**DNAAF2 (Protein kintoun), Homo sapiens**

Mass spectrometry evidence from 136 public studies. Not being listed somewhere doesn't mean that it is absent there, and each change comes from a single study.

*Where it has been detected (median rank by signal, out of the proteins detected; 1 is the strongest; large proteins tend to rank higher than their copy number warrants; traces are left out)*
• bronchoalveolar lavage fluid  no. 1000 of 4600 (1 study)
• colon goblet cells  no. 1500 of 6800 (1 study)
• nasal epithelium ALI culture  no. 1400 of 4300 (1 study)
• nasal epithelium ALI culture (Homo sapiens with Severe acute respiratory syndrome coronavirus 2)  no. 1500 of 4300 (1 study)
• testis  no. 1900 of 5700 (1 study)
• pancreatic duct-like organoids  no. 1600 of 3900 (1 study)
• small airway  no. 1600 of 2600 (1 study)
• BeWo b30 cells  no. 2200 of 4000 (1 study)
• LM2 cells  no. 3200 of 7400 (1 study)
• JJN-3 cells  no. 3600 of 8400 (1 study)
• embryoid bodies  no. 3400 of 7200 (1 study)
• embryonic stem cells  no. 3600 of 8000 (4 studies, 2500 to 4700)
• LNCaP cells  no. 3900 of 8800 (1 study)
• PC-3 cells  no. 3800 of 8300 (2 studies, 3600 to 4000)
• PANC-1 cells  no. 3700 of 7200 (2 studies, 2000 to 5400)
• RC-K8 cells  no. 3900 of 7800 (1 study)
• NCI-H1568 cells  no. 3900 of 7200 (1 study)
• foreskin fibroblasts  no. 4300 of 9000 (1 study)
• MIA PaCa-2 cells  no. 3700 of 6500 (2 studies, 3000 to 4400)
• trophectoderm-like cells  no. 4300 of 8600 (1 study)
• Panc 10.05 cells  no. 3400 of 5500 (1 study)
• induced pluripotent stem cells  no. 4200 of 7900 (8 studies, middle half 3300 to 4900)
• NCI-H660 cells  no. 4600 of 9500 (1 study)
• Flp-In 293 cells  no. 4200 of 7700 (1 study)
• OCI-Ly1 cells  no. 4200 of 7900 (1 study)
• IMR-90 cells  no. 4500 of 8800 (1 study)
• KBM-7 cells  no. 4200 of 7500 (1 study)
• 22Rv1 cells  no. 4100 of 7300 (1 study)
• HaCaT cells (Homo sapiens with Human alphaherpesvirus 1)  no. 3700 of 5800 (1 study)
• HCT116 cells  no. 4200 of 7400 (2 studies, 3500 to 4900)
• A549 cells  no. 4300 of 7900 (7 studies, 3800 to 6400)
• pluripotent stem cells  no. 3700 of 5600 (1 study)
• stem cell-derived cerebral organoids  no. 3700 of 5600 (1 study)
• SW620 cells  no. 4000 of 6500 (1 study)
• HPAC cells  no. 3900 of 6100 (1 study)
• NCI-H2030 cells  no. 4400 of 7900 (1 study)
• HEK293T cells  no. 4400 of 7800 (8 studies, middle half 3600 to 4700)
• SW1990 cells  no. 4300 of 7000 (1 study)
• colon organoids  no. 4500 of 7500 (1 study)
• HAP1 cells  no. 4400 of 7400 (4 studies, 4100 to 6200)
• NB1 cells  no. 4200 of 6700 (1 study)
• A375 cells  no. 5000 of 9000 (1 study)
• SUM159PT cells  no. 4500 of 7200 (1 study)
• mesenchymal stem cells  no. 4300 of 6800 (1 study)
• MCF7 and T47D cells  no. 4600 of 7400 (1 study)
• KYSE-270 cells  no. 4800 of 8300 (1 study)
• SNU-C5 cells (Homo sapiens with Escherichia coli)  no. 5100 of 9100 (1 study)
• SNU-C5 cells  no. 4800 of 8000 (1 study)
• K562 cells  no. 4600 of 6900 (7 studies, 2500 to 5100)
• cancer cell lines  no. 4500 of 6600 (1 study)
• iPSC-derived neuronal cells  no. 4800 of 7600 (1 study)
• NCI-H929 cells  no. 5100 of 8500 (1 study)
• hESC-derived organoids  no. 4700 of 7200 (1 study)
• HaCaT cells  no. 4700 of 7100 (2 studies, 3700 to 5700)
• MDA-MB-468 cells  no. 5800 of 11000 (1 study)
• HT-1080 cells  no. 5400 of 8900 (1 study)
• Huh7 cells  no. 5900 of 10000 (2 studies, 4400 to 7300)
• lymphoma cell lines  no. 5600 of 9100 (1 study)
• U2OS cells  no. 5300 of 8100 (4 studies, 4400 to 6000)
• BT-549 cells  no. 5100 of 7500 (1 study)
• A549 cells (Homo sapiens with Influenza A virus)  no. 5500 of 8800 (2 studies, 5000 to 6100)
• MCF7 cells  no. 5400 of 8300 (3 studies, 5000 to 5900)
• Jurkat cells  no. 5400 of 8400 (3 studies, 4700 to 5600)
• MDA-MB-231 cells  no. 5800 of 9500 (2 studies, 5500 to 6000)
• BLM cells  no. 5200 of 7700 (1 study)
• HEK293 cells  no. 5500 of 8700 (9 studies, middle half 5100 to 6000)
• DLD-1 cells  no. 5800 of 9300 (2 studies, 5600 to 6000)
• HMC3 cells  no. 5500 of 8200 (1 study)
• HEK293 Flp-In cells  no. 5600 of 8400 (1 study)
• SK-MEL-147 cells  no. 5500 of 8000 (1 study)
• LS180 cells  no. 6500 of 11000 (1 study)
• SH-SY5Y cells  no. 6100 of 9400 (3 studies, 6000 to 6200)
• iPSC-derived cardiomyocytes  no. 6700 of 11000 (1 study)
• kidney tubular epithelial cells  no. 6100 of 9200 (1 study)
• iPSC-derived macrophages  no. 6200 of 9100 (1 study)
• PSN1 cells  no. 6200 of 8900 (1 study)
• 1321N1 cells  no. 7300 of 11000 (1 study)

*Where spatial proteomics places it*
• cytosol  U2OS cells, HEK293 cells, SGBS preadipocytes, A549 cells

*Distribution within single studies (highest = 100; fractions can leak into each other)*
• haematopoietic and lymphoid cancer cell lines 100, prostate cancer cell lines 71, lung cancer cell lines 57, esophagus cancer cell lines 49, down to biliary tract cancer cell lines 16
• LCC2 cells 100, MCF7 cells 67, HCC1937 cells 65, HCC1954 cells 64, down to HCC1569 cells 43
• SUM149PT cells 100, CAL-51 cells 81, HCC38 cells 75, MCF7 cells 68, down to MDA-MB-157 cells 55
• induced pluripotent stem cells 100, embryoid bodies 64, foreskin fibroblasts 25
• embryonic stem cells 100, embryoid bodies 80, foreskin fibroblasts 48
• embryonic stem cells 100, embryoid bodies 66, foreskin fibroblasts 48
• U2OS cells 100, HEK293T cells 45, RPE1 cells 40, HCT116 cells 34
• PANC-1 cells 100, MIA PaCa-2 cells 48, Panc 10.05 cells 36, HPAC cells 30, down to SW1990 cells 23
• fractions of neural stem cells: cytosol 100, whole 79, nucleus 20

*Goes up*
• human A549-ACE2 cells; SARS-CoV-2 infection (24 h) vs uninfected: 1.3× (n=2)
• primary B cells isolated from human peripheral blood and cultured; EBV infection (2 days) vs uninfected: 2.7× (n=3)
• primary B cells isolated from human peripheral blood and cultured; EBV infection (4 days) vs uninfected: 2.5× (n=3)
• primary B cells isolated from human peripheral blood and cultured; EBV infection (7 days) vs uninfected: 2.1× (n=3)
• primary B cells isolated from human peripheral blood and cultured; EBV infection (14 days) vs uninfected: 1.8× (n=3)
• human induced pluripotent stem cells 201B7 vs human dermal fibroblasts HDF1388 in culture; iPSC 201B7 vs parental dermal fibroblasts: 4.4× (n=3)
• human K029A melanoma cells; chronic BRAF-inhibitor resistant vs parental, both DMSO-treated: 1.8× (n=3)
• human K029A melanoma cells; pitavastatin plus GGPP vs pitavastatin alone, in BRAF-inhibitor resistant cells: 1.6× (n=3)
• human MCF-7 breast cancer cells; FGF2 (24 h) vs control: 1.5× (n=3)
• human MCF7 breast cancer cells; long-term estrogen-deprived (LTED) vs parental, both serum-starved and unstimulated: 1.7× (n=3)
• human U251 glioblastoma cells under continuous temozolomide treatment; temozolomide for 10 days vs untreated: 1.5× (n=5)

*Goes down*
• human A375 melanoma cells; gemcitabine (20 nM, 24 h) vs untreated: 1.8× (n=3)
• BRAF-inhibitor-resistant human A375R melanoma cells selected with PLX4032 vs human A375 melanoma cells; BRAF-inhibitor-resistant A375R vs parental A375, both DMSO-treated: 1.5× (n=4)
• human A549 cells; PR8 wild-type influenza A virus infection vs mock: quantified only in mock (n=6)
• 10-week cortical organoids differentiated from human induced pluripotent stem cells vs human induced pluripotent stem cells (UCLiOO017-A-1 line); cortical organoids (IDMA medium) vs undifferentiated iPSCs: 2× (n=3)
• embryoid bodies differentiated from human hi12 iPSCs vs human hi12 induced pluripotent stem cells; embryoid bodies vs iPSCs: 1.6× (n=3)
• embryoid bodies differentiated from human HS980 embryonic stem cells vs human HS980 embryonic stem cells; embryoid body differentiation vs undifferentiated stem cells: 1.5× (n=3)
• laser-microdissected epithelial cells from human fallopian tube lesions and high-grade serous carcinoma; STIL vs FOXJ1-negative epithelium: 2.5× (n=8)
• human GSC456 glioblastoma stem cells; YRDC knockdown vs control knockdown, both in high threonine medium: 1.3× (n=4)
• human HCC827 lung adenocarcinoma cells; gefitinib-resistant HCC827/GR vs parental HCC827: 7.1× (n=3)
• induced hepatocytes differentiated from human iPSCs in culture vs human induced pluripotent stem cells; induced hepatocytes vs iPSCs, both control: quantified only in iPSC control (n=5)
• human hiPSC-derived Ngn2-induced neurons vs human hiPSCs; Ngn2-induced neurons (18 days) vs hiPSCs: 12× (n=2)
• H9 human embryonic stem cells differentiating into induced neurons by NGN2 induction; day 2 vs day 0 of neuronal differentiation: 1.7× (n=2)
• H9 human embryonic stem cells differentiating into induced neurons by NGN2 induction; day 4 vs day 0 of neuronal differentiation: 2.1× (n=2)
• H9 human embryonic stem cells differentiating into induced neurons by NGN2 induction; day 6 vs day 0 of neuronal differentiation: 2.2× (n=2)
• H9 human embryonic stem cells differentiating into induced neurons by NGN2 induction; day 8 vs day 0 of neuronal differentiation: 2.4× (n=2); this study has 2 more such comparisons
• human iPSC-derived NGN2-induced glial-free excitatory neurons (igNeurons) differentiated from iPSCs; day 40 neurons vs undifferentiated iPSCs: quantified only in iPSC day 0 (n=3)
• human iPSC-derived cells carrying doxycycline-inducible NGN2, cultured feeder-free; day 7 of neuronal induction vs undifferentiated iPSCs: 4.1× (n=3)
• human iPSC-derived cells carrying doxycycline-inducible NGN2, cultured feeder-free; day 14 of neuronal induction vs undifferentiated iPSCs: 4× (n=3)
• human iPSC-derived cardiomyocytes; day 60 vs day 5 of maturation, cTnC D65A mutant: 5.3× (n=3)
• human induced pluripotent stem cells differentiated into keratinocytes in culture; day 17 of differentiation vs day 0: 2.8× (n=5)
• human KOLF2.1J iPSCs differentiated into neurons in culture; day 3 of neuronal differentiation vs undifferentiated iPSCs: 2.3× (n=5)
• human KOLF2.1J iPSCs differentiated into neurons in culture; day 7 of neuronal differentiation vs undifferentiated iPSCs: 2.7× (n=5)
• human KOLF2.1J iPSCs differentiated into neurons in culture; day 10 of neuronal differentiation vs undifferentiated iPSCs: 1.9× (n=5)
• human KOLF2.1J iPSCs differentiated into neurons in culture; day 21 of neuronal differentiation vs undifferentiated iPSCs: 2.8× (n=5)
• human NGN3-inducible iPSC-derived neurons (NGN3m line) differentiated in culture; day 3 vs day 0 of doxycycline-induced NGN3 differentiation: 1.6× (n=3)
• human NGN3-inducible iPSC-derived neurons (NGN3m line) differentiated in culture; day 5 vs day 0 of doxycycline-induced NGN3 differentiation: 2.4× (n=3)
• human NGN3-inducible iPSC-derived neurons (NGN3m line) differentiated in culture; day 5 vs day 3 of doxycycline-induced NGN3 differentiation: 1.5× (n=3)
• human Ff-I01 iPSCs differentiated into hepatocyte-like cells in 2D culture; day 4 of differentiation vs day 0 iPSCs: 1.8× (n=2)
• human Ff-I01 iPSCs differentiated into hepatocyte-like cells in 2D culture; day 7 of differentiation vs day 0 iPSCs: 3.4× (n=3)
• human Ff-I01 iPSCs differentiated into hepatocyte-like cells in 2D culture; day 9 of differentiation vs day 0 iPSCs: 2.8× (n=3)
• human Ff-I01 iPSCs differentiated into hepatocyte-like cells in 2D culture; day 11 of differentiation vs day 0 iPSCs: 3.4× (n=3); this study has 3 more such comparisons
• chronically BRAF-inhibitor adapted human K029A melanoma cells; pitavastatin (24 h) vs DMSO, in LacZ-expressing cells: 1.6× (n=3)
• human LNCaP cells; compound T (48 h) vs DMSO: 2.1× (n=3)
• human high-grade serous ovarian cancer cells; MEK inhibitor (72 h) vs DMSO: quantified only in DMSO (n=3)
• human PANC-1 pancreatic cancer cells; PRLX-93936 (500 nM, 10 h) vs DMSO: 1.7× (n=3)
• human PANC-1 pancreatic cancer cells; RMC-7977 (168 h) vs DMSO: 1.5× (n=3)
• human PaTu-8902 pancreatic cancer cells; 5 uM brequinar (24 h) vs DMSO: 1.4× (n=3)
• human PaTu-8988T pancreatic cancer cells; 5 uM brequinar (24 h) vs DMSO: 2× (n=3)
• human PC3 cells; compound T (48 h) vs DMSO: 1.6× (n=3)
• human ReNcell neural stem cells differentiated into neurons; day 18 vs day 0 of neuronal induction, 2D culture: 2× (n=2)
• human ReNcell neural stem cells differentiated into neurons; day 3 vs day 0 of neuronal induction, 3D culture: 1.8× (n=2)
• human SW1222 colorectal cancer cells; hypoxia vs normoxia, both at pH 6.4: 2× (n=3)
• human SW1222 colorectal cancer cells; acidic pH 6.4 vs pH 7.4, both in hypoxia: 2× (n=3)

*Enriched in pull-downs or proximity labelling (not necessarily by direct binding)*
• anti-FLAG pull-downs from human HEK293T cells; NUDT5-3xFlag pull-down vs untagged control pull-down: 2.8× (n=3, technical repeats)
• anti-FLAG pull-downs from human HEK293T cells; NUDT5 Y74F-3xFlag pull-down vs untagged control pull-down: 2.4× (n=3, technical repeats)

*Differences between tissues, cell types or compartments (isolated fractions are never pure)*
• Homo sapiens CD4+ T cells; nucleus vs cytosol, resting cells: 3.7× lower (n=3)
• Homo sapiens CD4+ T cells; membrane/organelle fraction vs cytosol, resting cells: 2.2× lower (n=3)
• laser-microdissected epithelial cells from human fallopian tube lesions and high-grade serous carcinoma; FOXJ1-positive vs FOXJ1-negative epithelium: 3.2× higher (n=25)
• Homo sapiens; fibroblasts vs iPSCs: 3.9× lower (n=3)
• Homo sapiens; foreskin fibroblasts vs H9 embryonic stem cells: 2.1× lower (n=3)
• Homo sapiens; foreskin fibroblasts vs HS980 embryonic stem cells: 2.1× lower (n=3)
• human neural stem cells; nucleus vs cytosol: 4.4× lower (n=4)

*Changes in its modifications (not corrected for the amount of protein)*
• S461 phosphorylation (Q9NVR5): human DLD-1 cells; 10% serum (10 min) vs untreated: 2.3× lower (n=4)
• S759 phosphorylation (Q9NVR5): human retinal pigment epithelial cells; okadaic acid vs untreated: 1.3× higher (n=3)
• S773 phosphorylation (Q9NVR5): human pluripotent stem cells differentiating into cerebral organoids; 4 days vs 0 min of differentiation: 1.6× lower (n=4)
• S773 phosphorylation (Q9NVR5): human pluripotent stem cells differentiating into cerebral organoids; 8 days vs 0 min of differentiation: 1.8× lower (n=4)
• T650 phosphorylation (Q9NVR5): human BT-474 cells; 10% serum (10 min) vs untreated: 2.3× lower (n=4)
• T650 phosphorylation (Q9NVR5): human ML-1 cells; 10% serum (10 min) vs untreated: 2.3× lower (n=4)
• T703 phosphorylation (Q9NVR5): human BL-2 Burkitt lymphoma cells; 30 min anti-IgM stimulation vs unstimulated, both with DMSO solvent: 1.6× higher (n=2)
• T703 phosphorylation (Q9NVR5): human DLD-1 cells; 10% serum (10 min) vs untreated: 2.3× higher (n=4)
• T703 phosphorylation (Q9NVR5): human HaCaT cells; 10% serum (10 min) vs untreated: 18× higher (n=4)
• T703 phosphorylation (Q9NVR5): human MIA PaCa-2 pancreatic cancer cells; MRTX1257 (24 h) vs DMSO: 1.3× lower (n=4)